OAS3 (2'-5'-oligoadenylate synthase 3) in Homo sapiens (entries 1 to 224 of 674)

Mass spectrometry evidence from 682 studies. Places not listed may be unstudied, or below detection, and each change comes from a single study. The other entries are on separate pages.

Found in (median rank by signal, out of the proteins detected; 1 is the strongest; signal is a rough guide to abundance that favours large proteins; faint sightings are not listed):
• NB4 cells [no. 150 of 3800 (1 study)]
• pericytes [no. 250 of 6500 (1 study)]
• MCF7-TR cells [no. 180 of 3100 (1 study)]
• Panc 10.05 cells [no. 280 of 5500 (1 study)]
• OCI-Ly1 cells [no. 340 of 7900 (1 study)]
• THP-1 cells (Homo sapiens with Mycobacterium marinum) [no. 220 of 3100 (1 study)]
• cervical squamous cell carcinoma cells [no. 330 of 6300 (1 study)]
• LM3 cells [no. 310 of 5300 (1 study)]
• OKF6/TERT1 cells [no. 290 of 4100 (1 study)]
• pericytes (Homo sapiens with Human immunodeficiency virus 1 with Severe acute respiratory syndrome coronavirus 2) [no. 460 of 6500 (1 study)]
• head and neck squamous cell carcinoma tumor [no. 590 of 9200 (1 study)]
• prostate cancer organoids [no. 520 of 7100 (1 study)]
• HFF-1 cells (Homo sapiens with Human betaherpesvirus 5) [no. 450 of 5100 (1 study)]
• pericytes (Homo sapiens with Severe acute respiratory syndrome coronavirus 2) [no. 530 of 6500 (1 study)]
• MCF7 and T47D cells [no. 570 of 7400 (1 study)]
• lymphoblastoid cells [no. 430 of 3600 (2 studies, 340 to 520)]
• HFFF2 cells (Homo sapiens with Human betaherpesvirus 5) [no. 590 of 6800 (1 study)]
• tumor pericytes [no. 540 of 5600 (1 study)]
• HCCLM3 cells [no. 580 of 5800 (1 study)]
• A549-hACE2 cells (Homo sapiens with Severe acute respiratory syndrome coronavirus 2) [no. 630 of 6700 (1 study)]
• pleura [no. 600 of 5500 (1 study)]
• A549-hACE2 cells [no. 660 of 6700 (1 study)]
• SCC13 cells [no. 530 of 4400 (1 study)]
• ovarian tumor [no. 840 of 7300 (3 studies, 800 to 1600)]
• H1944 cells [no. 510 of 2700 (1 study)]
• CHME3 cells [no. 640 of 3800 (1 study)]
• nasal mucosa [no. 690 of 4000 (1 study)]
• BT40 cells [no. 760 of 4600 (1 study)]
• N/TERT keratinocytes [no. 770 of 4700 (1 study)]
• H226 cells [no. 670 of 3100 (1 study)]
• SW1990 cells [no. 1000 of 7000 (1 study)]
• breast tumor [no. 750 of 3700 (6 studies, 220 to 1700)]
• MUTZ-3 cells [no. 800 of 4200 (1 study)]
• SNU-C5 cells (Homo sapiens with Escherichia coli) [no. 1200 of 9100 (1 study)]
• Calu-3 cells (Homo sapiens with Severe acute respiratory syndrome coronavirus 2) [no. 1100 of 7400 (4 studies, 980 to 1200)]
• CD4+CCR6+ T cells [no. 910 of 5000 (1 study)]
• SCaBER cells [no. 940 of 5400 (1 study)]
• SCC61 cells [no. 750 of 3300 (1 study)]
• naive T cells [no. 960 of 5400 (1 study)]
• MDA-MB-468 cells [no. 1100 of 6700 (3 studies, 1000 to 2700)]
• LS1034 cells [no. 1200 of 7900 (1 study)]
• esophageal epithelium [no. 670 of 2500 (1 study)]
• SNU-C5 cells [no. 1200 of 8000 (1 study)]
• A549 cells (Homo sapiens with Influenza B virus) [no. 970 of 5300 (1 study)]
• CD8+ T cell clones [no. 710 of 2800 (1 study)]
• GSC456 glioblastoma stem cells [no. 1100 of 7000 (1 study)]
• A549 cells (Homo sapiens with Simian adenovirus Y25 with Severe acute respiratory syndrome coronavirus 2) [no. 1100 of 6400 (1 study)]
• MNT-1 cells [no. 1000 of 5800 (2 studies, 680 to 1400)]
• oral squamous cell carcinoma [no. 920 of 4600 (1 study)]
• OCI-AML3 cells [no. 900 of 4300 (1 study)]
• N/TERT-1 keratinocytes [no. 1100 of 6900 (1 study)]
• DKFZ-BT40 cells [no. 1000 of 5600 (1 study)]
• urothelial cells [no. 1200 of 7500 (1 study)]
• H4 cells [no. 990 of 5100 (1 study)]
• SK-N-BE(2) cells [no. 1200 of 7600 (1 study)]
• memory T cells [no. 1000 of 5500 (1 study)]
• urothelial cells (Homo sapiens with BK polyomavirus) [no. 1200 of 7500 (1 study)]
• CD4+ T cells [no. 1300 of 7700 (3 studies, 1200 to 2500)]
• macrophages [no. 860 of 3600 (2 studies, 850 to 880)]
• THP-1 macrophages (Homo sapiens with Vaccinia virus) [no. 1200 of 7200 (1 study)]
• HT-29 cells [no. 1300 of 7500 (5 studies, 740 to 3900)]
• MDA-MB-231-LM2 cells [no. 1100 of 5600 (1 study)]
• PL45 cells [no. 730 of 2500 (1 study)]
• CD8+ T cells [no. 820 of 2900 (1 study)]
• renal proximal tubular epithelial cells [no. 1300 of 7500 (1 study)]
• K029A cells [no. 1300 of 6600 (1 study)]
• peripheral blood mononuclear cells [no. 1200 of 6100 (4 studies, 1000 to 2800)]
• Ewing sarcoma xenograft tumors (Homo sapiens with Mus musculus) [no. 1200 of 5600 (1 study)]
• THP-1 cells [no. 1100 of 4400 (7 studies, 230 to 2700)]
• Calu-3 cells [no. 1400 of 7400 (2 studies, 1200 to 1600)]
• A549 cells (Homo sapiens with Influenza A virus) [no. 1400 of 7100 (4 studies, 920 to 2000)]
• lung adenocarcinoma cells [no. 1400 of 7100 (2 studies, 920 to 1800)]
• Hs 766T cells [no. 790 of 2400 (2 studies, 550 to 1000)]
• pancreatic tumor [no. 1400 of 7600 (3 studies, 1200 to 1700)]
• renal proximal tubular epithelial cells (Homo sapiens with BK polyomavirus) [no. 1400 of 7500 (1 study)]
• meibomian gland carcinoma cells [no. 1000 of 3800 (1 study)]
• MKL-1 cells (Homo sapiens with Merkel cell polyomavirus) [no. 1000 of 3900 (1 study)]
• metastatic tumor [no. 760 of 2100 (1 study)]
• NCI-H660 cells [no. 1600 of 9500 (1 study)]
• urothelial tumoroids [no. 1100 of 3800 (1 study)]
• bronchoalveolar lavage fluid [no. 1200 of 4600 (1 study)]
• CD8+ CAR-T cells [no. 1400 of 6400 (1 study)]
• H441 cells [no. 1500 of 7700 (2 studies, 1100 to 2000)]
• AsPC-1 cells [no. 1300 of 5300 (2 studies, 1100 to 1500)]
• microglia [no. 1500 of 7200 (1 study)]
• MDA-MB-415 cells [no. 1100 of 4000 (1 study)]
• organotypic epidermis [no. 1500 of 6700 (1 study)]
• nasal epithelium ALI culture (Homo sapiens with Severe acute respiratory syndrome coronavirus 2) [no. 1200 of 4300 (1 study)]
• KM12C cells [no. 1500 of 6800 (1 study)]
• U937 cells [no. 1500 of 6800 (2 studies, 1400 to 1600)]
• LS180 cells [no. 1900 of 11000 (1 study)]
• T47D cells [no. 1300 of 4800 (7 studies, 260 to 3200)]
• upper respiratory tract swabs (Homo sapiens with Severe acute respiratory syndrome coronavirus 2) [no. 640 of 1200 (1 study)]
• pancreatic ductal adenocarcinoma cells [no. 700 of 1400 (1 study)]
• ovarian clear cell carcinoma cells [no. 1500 of 6100 (1 study)]
• COR-L24 cells [no. 1700 of 8500 (1 study)]
• melanoma [no. 1600 of 7300 (3 studies, 1400 to 2200)]
• SCC-25 cells [no. 1100 of 3300 (1 study)]
• HUVEC-CS cells [no. 1500 of 5900 (1 study)]
• liver metastasis [no. 1600 of 7000 (1 study)]
• KM12SM cells [no. 1600 of 6700 (1 study)]
• esophagus [no. 1500 of 5900 (2 studies, 1100 to 1900)]
• Ewing sarcoma cells [no. 1700 of 7300 (1 study)]
• induced regulatory T cells [no. 1200 of 3500 (1 study)]
• ML-2 cells [no. 1500 of 5800 (1 study)]
• A549 cells (Homo sapiens with Human adenovirus C serotype 5) [no. 1500 of 5600 (1 study)]
• A549 cells (Homo sapiens with Severe acute respiratory syndrome coronavirus 2) [no. 1300 of 4100 (4 studies, 1100 to 1700)]
• THP-1 cells (Homo sapiens with Semliki Forest virus) [no. 1400 of 4900 (1 study)]
• intervertebral disc (Homo sapiens with Mycobacterium tuberculosis) [no. 750 of 1400 (1 study)]
• SKOV3-IP1 cells [no. 1600 of 6300 (1 study)]
• valve interstitial cells [no. 1700 of 7600 (1 study)]
• glioblastoma cells [no. 1700 of 7200 (3 studies, 1500 to 3600)]
• fibroblasts (Homo sapiens with Human betaherpesvirus 5) [no. 1700 of 6900 (1 study)]
• A549 cells [no. 1600 of 6500 (24 studies, middle half 1200 to 2300)]
• low-grade serous ovarian cancer cells [no. 1200 of 3400 (1 study)]
• hCMEC/D3 cells [no. 1500 of 5500 (2 studies, 1500 to 1600)]
• B cells [no. 1400 of 4900 (2 studies, 920 to 2000)]
• craniopharyngioma [no. 1300 of 3600 (1 study)]
• iPSC-derived macrophages [no. 1500 of 5300 (3 studies, 1300 to 1600)]
• THP-1 macrophages [no. 1500 of 4800 (6 studies, 740 to 2000)]
• glioma stem cells [no. 1800 of 7000 (3 studies, 1300 to 2600)]
• metastatic pancreatic ductal adenocarcinoma tumor [no. 1800 of 7000 (1 study)]
• breast [no. 1700 of 6600 (2 studies, 830 to 2600)]
• PNT1A cells [no. 1600 of 5300 (1 study)]
• ovarian carcinoma [no. 1400 of 4400 (1 study)]
• lung tumor [no. 1500 of 4700 (5 studies, 950 to 2700)]
• monocyte-derived macrophages [no. 1600 of 5700 (6 studies, 730 to 2600)]
• PC-3 and PC-3M cells [no. 1100 of 2600 (1 study)]
• interventricular septum [no. 1600 of 5400 (1 study)]
• A-498 cells [no. 1600 of 5300 (2 studies, 1500 to 1700)]
• intermediate monocytes [no. 1400 of 4100 (1 study)]
• kidney tubular epithelial cells [no. 2100 of 9200 (1 study)]
• DAOY cells [no. 1700 of 5900 (2 studies, 1400 to 2000)]
• synovial membrane [no. 1800 of 7000 (1 study)]
• CD34+ hematopoietic stem/progenitor cells [no. 1800 of 7000 (1 study)]
• JSQ-3 cells [no. 1300 of 3300 (1 study)]
• liver sinusoidal endothelial cells [no. 1800 of 6800 (1 study)]
• lung [no. 1600 of 5300 (6 studies, 830 to 2400)]
• podocytes [no. 1200 of 2900 (1 study)]
• Huh7 cells (Homo sapiens with Severe acute respiratory syndrome coronavirus 2) [no. 1500 of 4200 (1 study)]
• colorectal cancer organoids [no. 1800 of 6200 (3 studies, 1500 to 4400)]
• SK-BR-3 cells [no. 1700 of 5600 (1 study)]
• mobilized peripheral blood CD34+ cells [no. 2100 of 8300 (1 study)]
• astrocytes [no. 1800 of 5600 (1 study)]
• A549-ACE2 cells (Homo sapiens with Severe acute respiratory syndrome coronavirus 2) [no. 1800 of 6000 (2 studies, 1500 to 2100)]
• placenta barrier model [no. 2000 of 7000 (1 study)]
• keratinocytes [no. 1600 of 4200 (4 studies, 410 to 2600)]
• Burkitt lymphoma tumor [no. 1700 of 4900 (1 study)]
• pancreatic tumor epithelium [no. 1400 of 3200 (1 study)]
• KGN cells [no. 1600 of 4600 (2 studies, 1400 to 1800)]
• skin [no. 1600 of 4100 (6 studies, 820 to 2700)]
• LNCaP AI cells [no. 2000 of 6700 (1 study)]
• medulloblastoma tumor [no. 2200 of 8300 (1 study)]
• HaCaT cells [no. 1900 of 5800 (5 studies, 1100 to 3100)]
• olfactory mucosa [no. 1400 of 3300 (1 study)]
• BT-549 cells [no. 1900 of 5900 (2 studies, 1100 to 2700)]
• SQ20B cells [no. 1400 of 3200 (1 study)]
• astrocytes (Homo sapiens with Severe acute respiratory syndrome coronavirus 2) [no. 1900 of 5600 (1 study)]
• MOLT-4 cells [no. 1900 of 5600 (2 studies, 1700 to 2000)]
• fibroblasts (Homo sapiens with human cytomegalovirus) [no. 2000 of 6600 (1 study)]
• CD4+ CAR-T cells [no. 1800 of 5100 (1 study)]
• OE33 cells [no. 1700 of 4600 (2 studies, 1400 to 2000)]
• A549-ACE2 cells [no. 1900 of 6000 (2 studies, 1600 to 2300)]
• HPAF-II cells [no. 1600 of 3800 (2 studies, 1400 to 1800)]
• A431 cells [no. 2000 of 6200 (4 studies, 1600 to 3800)]
• cultured cancer cells [no. 2300 of 8300 (1 study)]
• GAMG cells [no. 2100 of 7000 (2 studies, 1900 to 2400)]
• gastric cancer cell lines [no. 2300 of 7500 (1 study)]
• SK-MEL-28 cells [no. 2700 of 11000 (1 study)]
• iPSC-derived microglia [no. 2100 of 6500 (3 studies, 1900 to 3000)]
• activated CD4+ T cells [no. 1600 of 3400 (1 study)]
• vertebra [no. 2000 of 5700 (1 study)]
• monocytes (Homo sapiens with Zika virus) [no. 1400 of 2800 (1 study)]
• tonsil [no. 1900 of 5000 (1 study)]
• 1BR3-hTERT cells [no. 2300 of 7400 (1 study)]
• fibroblasts (Homo sapiens with Murine respirovirus) [no. 2300 of 7300 (1 study)]
• Huh1 cells [no. 2000 of 5900 (2 studies, 1400 to 2700)]
• MCF-7 cells [no. 2200 of 6900 (17 studies, middle half 1400 to 2600)]
• 1321N1 cells [no. 2800 of 11000 (1 study)]
• MCF10A cells [no. 2200 of 6800 (6 studies, 670 to 3700)]
• fibroblasts [no. 2300 of 7300 (3 studies, 1200 to 3000)]
• HFFF-TERT fibroblasts (Homo sapiens with Human betaherpesvirus 5) [no. 2300 of 7000 (2 studies, 1800 to 2700)]
• EBC-1 cells [no. 1900 of 5000 (2 studies, 1800 to 2000)]
• mesenchymal stem cells [no. 2200 of 6900 (2 studies, 1100 to 3300)]
• U1 cells (Homo sapiens with Human immunodeficiency virus 1) [no. 2200 of 6400 (1 study)]
• epidermis [no. 1200 of 1900 (1 study)]
• PSN1 cells [no. 2600 of 8900 (1 study)]
• skin fibroblasts [no. 1900 of 5100 (4 studies, 1100 to 3200)]
• blood neutrophils [no. 1800 of 4500 (3 studies, 1600 to 2100)]
• SU.86.86 cells [no. 2400 of 7900 (1 study)]
• liver [no. 1900 of 4900 (11 studies, middle half 1700 to 2800)]
• PC-3 cells [no. 2200 of 6400 (9 studies, middle half 1600 to 2400)]
• adrenal gland [no. 2300 of 6900 (2 studies, 1900 to 2700)]
• pelvis [no. 2000 of 5400 (1 study)]
• IMR-90 cells [no. 2400 of 7500 (1 study)]
• Caco-2 cells (Homo sapiens with Severe acute respiratory syndrome coronavirus 2) [no. 2000 of 5200 (3 studies, 690 to 2500)]
• LPS141 cells [no. 2300 of 6600 (1 study)]
• giant cell tumor of bone cells [no. 2300 of 7000 (1 study)]
• urothelial tumor cells [no. 1700 of 3700 (1 study)]
• enteroids [no. 2200 of 6300 (1 study)]
• A549-ACE2 cells (Homo sapiens with Severe acute respiratory syndrome-related coronavirus) [no. 2100 of 5700 (1 study)]
• diffuse intrinsic pontine glioma cells [no. 1600 of 3300 (1 study)]
• intestinal epithelial cell monolayers [no. 2100 of 5500 (1 study)]
• bladder cancer cell lines [no. 2000 of 4900 (1 study)]
• epidermis of skin equivalent [no. 1700 of 3700 (1 study)]
• SNU-423 cells [no. 2300 of 6600 (1 study)]
• coronary artery smooth muscle cells [no. 1800 of 4000 (1 study)]
• AGS cells [no. 2100 of 5300 (3 studies, 420 to 2200)]
• monocytes [no. 1600 of 3000 (3 studies, 1500 to 2200)]
• NCI-H2030 cells [no. 2200 of 5600 (2 studies, 1600 to 2700)]
• T cells [no. 2000 of 4800 (4 studies, 1300 to 2300)]
• medulloblastoma [no. 2600 of 7700 (2 studies, 2200 to 2900)]
• intestine [no. 1500 of 2600 (1 study)]
• urinary bladder [no. 2000 of 4600 (1 study)]
• vertebra bone marrow [no. 2200 of 5400 (1 study)]
• HMC3 cells [no. 2600 of 8200 (1 study)]
• astrocytes (Homo sapiens with Human immunodeficiency virus 1 with Severe acute respiratory syndrome coronavirus 2) [no. 2200 of 5600 (1 study)]
• NCI-H292 cells [no. 1300 of 2000 (1 study)]
• iPSC-derived astrocytes [no. 2300 of 6100 (2 studies, 1700 to 2900)]
• HCT116 cells [no. 2200 of 5800 (27 studies, middle half 1800 to 2700)]
• nasal epithelium ALI culture [no. 1900 of 4300 (1 study)]
• Capan-2 cells [no. 2100 of 4900 (1 study)]
• RKO cells [no. 2200 of 5600 (8 studies, middle half 2000 to 2800)]
• HFFF2 cells [no. 2400 of 6700 (1 study)]